# Drosophila melanogaster Asparagine--tRNA ligase (AsnRS) [Q9V434]

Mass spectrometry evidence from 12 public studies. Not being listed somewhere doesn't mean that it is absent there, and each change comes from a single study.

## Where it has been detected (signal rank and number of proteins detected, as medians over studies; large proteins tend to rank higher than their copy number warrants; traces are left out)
• S2 cells (Drosophila melanogaster with Cricket paralysis virus) — rank 260 of 1400 (1 study)
• S2 cells — rank 280 of 1400 (1 study)
• testis — rank 660 of 5700 (1 study)
• embryo — rank 390 of 1600 (1 study)
• prepupa — rank 890 of 6900 (1 study)
• larva — rank 820 of 5100 (2 studies, 720 to 920)
• head — rank 950 of 5100 (2 studies, 840 to 1100)
• whole body — rank 980 of 4300 (2 studies, 940 to 1000)
• midgut — rank 650 of 1400 (1 study)
• flight muscle — rank 1200 of 2200 (1 study)

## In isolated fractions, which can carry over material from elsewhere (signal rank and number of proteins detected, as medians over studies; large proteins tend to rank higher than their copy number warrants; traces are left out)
• Kc167 cells, nucleus — rank 940 of 3600 (1 study)

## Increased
• dissected guts of adult female Drosophila melanogaster | P. entomophila infection (16 h) vs uninfected | 1.6× (n=5)

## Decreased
• fat body of third instar Drosophila melanogaster larvae | POLγ exonuclease-deficient mtDNA mutator vs tamas wild-type control | 1.8× (n=4)